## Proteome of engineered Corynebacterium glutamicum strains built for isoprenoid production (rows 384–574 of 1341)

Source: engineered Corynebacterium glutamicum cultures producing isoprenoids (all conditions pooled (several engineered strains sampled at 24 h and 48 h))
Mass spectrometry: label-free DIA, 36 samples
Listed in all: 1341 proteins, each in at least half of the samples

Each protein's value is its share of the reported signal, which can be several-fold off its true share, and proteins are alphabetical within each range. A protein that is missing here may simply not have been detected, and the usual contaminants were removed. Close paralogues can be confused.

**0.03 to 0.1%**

| symbol | protein id | description |
| --- | --- | --- |
| acpP | A4QFW3 | Acyl carrier protein |
| argB | A4QDZ0 | Acetylglutamate kinase |
| cgR_0195 | A4QAB1 | Uncharacterized protein |
| cgR_0215 | A4QAD1 | Uncharacterized protein |
| cgR_0270 | A4QAI7 | Uncharacterized protein |
| cgR_0312 | A4QAM9 | Uncharacterized protein |
| cgR_0344 | A4QAR1 | Uncharacterized protein |
| cgR_0364 | A4QAT1 | Uncharacterized protein |
| cgR_0367 | A4QAT4 | Uncharacterized protein |
| cgR_0384 | A4QAV1 | Uncharacterized protein |
| cgR_0404 | A4QAX1 | Lactamase_B domain-containing protein |
| cgR_0407 | A4QAX4 | NAD(P)-bd_dom domain-containing protein |
| cgR_0459 | A4QB26 | HMA domain-containing protein |
| cgR_0482 | A4QB49 | Uncharacterized protein |
| cgR_0508 | A4QB79 | Uncharacterized protein |
| cgR_0705 | A4QBS9 | Uncharacterized protein |
| cgR_0709 | A4QBT3 | AB hydrolase-1 domain-containing protein |
| cgR_0766 | A4QBZ1 | Uncharacterized protein |
| cgR_0789 | A4QC14 | Fe/B12 periplasmic-binding domain-containing protein |
| cgR_0821 | A4QC46 | Sulfurtransferase |
| cgR_0837 | A4QC62 | Bac_luciferase domain-containing protein |
| cgR_0857 | A4QC82 | Mannose-6-phosphate isomerase |
| cgR_0863 | A4QC89 | Uncharacterized protein |
| cgR_0870 | A4QC96 | Uncharacterized protein |
| cgR_0929 | A4QCF6 | Uncharacterized protein |
| cgR_0941 | A4QCG8 | Uncharacterized protein |
| cgR_0988 | A4QCL6 | Uncharacterized protein |
| cgR_1016 | A4QCP5 | ABM domain-containing protein |
| cgR_1017 | A4QCP6 | ABM domain-containing protein |
| cgR_1018 | A4QCP7 | PPK2 domain-containing protein |
| cgR_1074 | A4QCV3 | Ppx-GppA domain-containing protein |
| cgR_1139 | A4QD20 | VWFA domain-containing protein |
| cgR_1151 | A4QD32 | Nicotinate-nucleotide diphosphorylase (carboxylating) |
| cgR_1153 | A4QD34 | Nudix hydrolase domain-containing protein |
| cgR_1157 | A4QD38 | BPL/LPL catalytic domain-containing protein |
| cgR_1179 | A4QD60 | DUF402 domain-containing protein |
| cgR_1191 | A4QD72 | THDPS_M domain-containing protein |
| cgR_1203 | A4QD84 | Uncharacterized protein |
| cgR_1207 | A4QD88 | Iron-sulfur cluster carrier protein |
| cgR_1216 | A4QD97 | Shikimate_dh_N domain-containing protein |
| cgR_1230 | A4QDB2 | Uncharacterized protein |
| cgR_1281 | A4QDG3 | YrdC-like domain-containing protein |
| cgR_1297 | A4QDI1 | Thioredoxin domain-containing protein |
| cgR_1341 | A4QDM5 | GST C-terminal domain-containing protein |
| cgR_1348 | A4QDN3 | Acetolactate synthase small subunit |
| cgR_1359 | A4QDP4 | Uncharacterized protein |
| cgR_1360 | A4QDP5 | DUF262 domain-containing protein |
| cgR_1402 | A4QDU1 | Uncharacterized protein |
| cgR_1454 | A4QIF8 | SGNH_hydro domain-containing protein |
| cgR_1470 | A4QE02 | Uncharacterized protein |
| cgR_1529 | A4QE55 | Pribosyltran domain-containing protein |
| cgR_1573 | A4QE99 | Uncharacterized protein |
| cgR_1581 | A4QEA7 | Uncharacterized protein |
| cgR_1627 | A4QEF3 | Uncharacterized protein |
| cgR_1651 | A4QEH7 | Methionine adenosyltransferase |
| cgR_1663 | A4QEI9 | Uncharacterized protein |
| cgR_1669 | A4QEJ5 | Uncharacterized protein |
| cgR_1732 | A4QER0 | TRAM domain-containing protein |
| cgR_1795 | A4QEX3 | YCII domain-containing protein |
| cgR_1798 | A4QEX6 | MDMPI_N domain-containing protein |
| cgR_2071 | A4QFQ4 | Cytochrome bc1 complex cytochrome b subunit |
| cgR_2072 | A4QFQ5 | Cytochrome bc1 complex Rieske iron-sulfur subunit |
| cgR_2077 | A4QFR1 | Glutamine amidotransferase type-2 domain-containing protein |
| cgR_2083 | A4QFR7 | Uncharacterized protein |
| cgR_2090 | A4QFS4 | Uncharacterized protein |
| cgR_2095 | A4QFS9 | Cupin_2 domain-containing protein |
| cgR_2146 | A4QFY2 | TPM_phosphatase domain-containing protein |
| cgR_2160 | A4QFZ6 | PhoH domain-containing protein |
| cgR_2168 | A4QG04 | AMP-binding domain-containing protein |
| cgR_2183 | A4QG19 | Bac_luciferase domain-containing protein |
| cgR_2210 | A4QG47 | Putative glucose-6-phosphate 1-epimerase |
| cgR_2248 | A4QG86 | S1 motif domain-containing protein |
| cgR_2270 | A4QGA8 | SGNH_hydro domain-containing protein |
| cgR_2341 | A4QGI0 | SBP_bac_5 domain-containing protein |
| cgR_2347 | A4QGI6 | HTH tetR-type domain-containing protein |
| cgR_2422 | A4QGR4 | DUF2017 domain-containing protein |
| cgR_2425 | A4QGR7 | Nicotinate phosphoribosyltransferase |
| cgR_2434 | A4QGS7 | HTH gntR-type domain-containing protein |
| cgR_2444 | A4QGT8 | PKS_ER domain-containing protein |
| cgR_2445 | A4QGT9 | Thioredoxin-like_fold domain-containing protein |
| cgR_2453 | A4QGU7 | ABC transporter domain-containing protein |
| cgR_2475 | A4QGX0 | ABC transporter domain-containing protein |
| cgR_2483 | A4QGX8 | Uncharacterized protein |
| cgR_2545 | A4QH40 | SpoU_sub_bind domain-containing protein |
| cgR_2629 | A4QHC7 | M20_dimer domain-containing protein |
| cgR_2683 | A4QHI2 | CN hydrolase domain-containing protein |
| cgR_2714 | A4QHL4 | M20_dimer domain-containing protein |
| cgR_2734 | A4QHN5 | Aminotran_1_2 domain-containing protein |
| cgR_2739 | A4QHP1 | PG_binding_4 domain-containing protein |
| cgR_2741 | A4QHP3 | Usp domain-containing protein |
| cgR_2759 | A4QHR2 | Uncharacterized protein |
| cgR_2804 | A4QHV7 | DUF5926 domain-containing protein |
| cgR_2815 | A4QHW8 | FMN_red domain-containing protein |
| cgR_2860 | A4QI13 | NYN domain-containing protein |
| cgR_2861 | A4QI14 | Uncharacterized protein |
| cgR_2870 | A4QI24 | Single-stranded DNA-binding protein |
| cgR_2900 | A4QI54 | DAO domain-containing protein |
| cgR_2909 | A4QI63 | FAA_hydrolase domain-containing protein |
| cgR_2916 | A4QI72 | Anthranilate synthase component 1 |
| cgR_2968 | A4QIC5 | Phos_pyr_kin domain-containing protein |
| cgR_2984 | A4QIE1 | ParB domain-containing protein |
| cgR_2985 | A4QIE2 | AAA_31 domain-containing protein |
| cpfC | A4QEC1 | Coproporphyrin III ferrochelatase |
| dapA | A4QEX8 | 4-hydroxy-tetrahydrodipicolinate synthase |
| der | A4QE21 |  |
| glgC | A4QD83 | Glucose-1-phosphate adenylyltransferase |
| glmM | A4QBS5 | Phosphoglucosamine mutase |
| grpE | A4QHI9 | Protein GrpE |
| hemC | A4QB59 | Porphobilinogen deaminase |
| lipB | A4QFS2 | Octanoyltransferase |
| murA | A4QGV6 | UDP-N-acetylglucosamine 1-carboxyvinyltransferase |
| murG | A4QFM3 | UDP-N-acetylglucosamine--N-acetylmuramyl-(pentapeptide) pyrophosphoryl-undecaprenol N-acetylglucosamine transferase |
| nadE | A4QGT5 | NH(3)-dependent NAD(+) synthetase |
| ndk | A4QG90 | Nucleoside diphosphate kinase |
| nusA | A4QEZ4 | Transcription termination/antitermination protein NusA |
| pat | A4QAL4 | Aromatic amino acid aminotransferase |
| pgl | A4QEF4 | 6-phosphogluconolactonase |
| prfB | A4QCD3 | Peptide chain release factor 2 |
| prfC | A4QCQ9 | Peptide chain release factor 3 |
| proB | A4QG77 | Glutamate 5-kinase |
| proS | A4QF01 | Proline--tRNA ligase |
| purD | A4QGZ9 | Phosphoribosylamine--glycine ligase |
| purT | A4QHG1 | Formate-dependent phosphoribosylglycinamide formyltransferase |
| pxpA | A4QCX4 | 5-oxoprolinase subunit A |
| pyrC | A4QEI6 | Dihydroorotase |
| pyrG | A4QE10 | CTP synthase |
| rbsK | A4QG43 | Ribokinase |
| ribBA | A4QEG9 | Riboflavin biosynthesis protein RibBA |
| ribH | A4QEG8 | 6,7-dimethyl-8-ribityllumazine synthase |
| rplP | A4QBI8 | Large ribosomal subunit protein uL16 |
| rplS | A4QFA4 | Large ribosomal subunit protein bL19 |
| rplT | A4QDY3 | Large ribosomal subunit protein bL20 |
| rpmI | A4QDY2 | Large ribosomal subunit protein bL35 |
| rpsK | A4QBQ5 | Small ribosomal subunit protein uS11 |
| rpsO | A4QEY3 | Small ribosomal subunit protein uS15 |
| secA2 | A4QIG3 | Protein translocase subunit SecA 2 |
| trmB | A4QHQ6 | tRNA (guanine-N(7)-)-methyltransferase |
| trpA | A4QI77 | Tryptophan synthase alpha chain |
| trpB | A4QI76 | Tryptophan synthase beta chain |
| uvrB | A4QDX2 | UvrABC system protein B |
| ychF | A4QCZ5 | Ribosome-binding ATPase YchF |
| zwf | A4QEF2 | Glucose-6-phosphate 1-dehydrogenase |

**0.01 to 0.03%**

| gene | accession | protein |
| --- | --- | --- |
| aroE | A4QB65 | Quinate/shikimate dehydrogenase (NAD(+)) |
| aroK | A4QEJ7 | Shikimate kinase |
| cgR_0060 | A4Q9X8 | FHA domain-containing protein |
| cgR_0068 | A4Q9Y6 | Aldedh domain-containing protein |
| cgR_0197 | A4QAB3 | HTH marR-type domain-containing protein |
| cgR_0268 | A4QAI5 | Uncharacterized protein |
| cgR_0282 | A4QAJ9 | PKS_ER domain-containing protein |
| cgR_0376 | A4QAU3 | Lactamase_B domain-containing protein |
| cgR_0416 | A4QAY3 | dTDP-4-dehydrorhamnose reductase |
| cgR_0418 | A4QAY5 | Nitroreductase domain-containing protein |
| cgR_0708 | A4QBT2 | RCK C-terminal domain-containing protein |
| cgR_0990 | A4QCL8 | PDZ domain-containing protein |
| cgR_0994 | A4QCM3 | 5-formyltetrahydrofolate cyclo-ligase |
| cgR_1019 | A4QCP8 | Uncharacterized protein |
| cgR_1073 | A4QCV2 | Uncharacterized protein |
| cgR_1267 | A4QDE9 | Uncharacterized protein |
| cgR_1295 | A4QDH9 | VOC domain-containing protein |
| cgR_1485 | A4QE17 | Sulfurtransferase |
| cgR_1563 | A4QE89 | Aspartate ammonia-lyase |
| cgR_1697 | A4QEM5 | Uncharacterized protein |
| cgR_1699 | A4QEM7 | Uncharacterized protein |
| cgR_1733 | A4QER1 | Uncharacterized protein |
| cgR_1751 | A4QES9 | UDP-glucose 4-epimerase |
| cgR_1765 | A4QEU3 | PfkB domain-containing protein |
| cgR_1960 | A4QFE1 | Uncharacterized protein |
| cgR_2109 | A4QFU3 | Uncharacterized protein |
| cgR_2112 | A4QFU7 | RNase H type-1 domain-containing protein |
| cgR_2116 | A4QFV1 | LMWPc domain-containing protein |
| cgR_2251 | A4QG89 | CMD domain-containing protein |
| cgR_2348 | A4QGI7 | Uncharacterized protein |
| cgR_2402 | A4QGP4 | Thioredoxin domain-containing protein |
| cgR_2598 | A4QH96 | Hypoxanthine phosphoribosyltransferase |
| cgR_2923 | A4QI79 | Uncharacterized protein |
| coaD | A4QDU2 | Phosphopantetheine adenylyltransferase |
| dapB | A4QEY0 | 4-hydroxy-tetrahydrodipicolinate reductase |
| dxs | A4QEQ9 | 1-deoxy-D-xylulose-5-phosphate synthase |
| gatC | A4QDK7 | Aspartyl/glutamyl-tRNA(Asn/Gln) amidotransferase subunit C |
| gatD | A4QAN7 | Lipid II isoglutaminyl synthase (glutamine-hydrolyzing) subunit GatD |
| hflX | A4QEU8 |  |
| ilvA | A4QFJ1 | L-threonine dehydratase |
| lexA | A4QET8 | LexA repressor |
| metXA | A4QBZ9 | Homoserine O-acetyltransferase |
| murF | A4QFM7 | UDP-N-acetylmuramoyl-tripeptide--D-alanyl-D-alanine ligase |
| ppa | A4QH99 | Inorganic pyrophosphatase |
| pyrF | A4QEI3 | Orotidine 5'-phosphate decarboxylase |
| rbfA | A4QEZ1 | Ribosome-binding factor A |
| rimM | A4QFB9 | Ribosome maturation factor RimM |
| rplN | A4QBJ4 | Large ribosomal subunit protein uL14 |
| rplW | A4QBI2 | Large ribosomal subunit protein uL23 |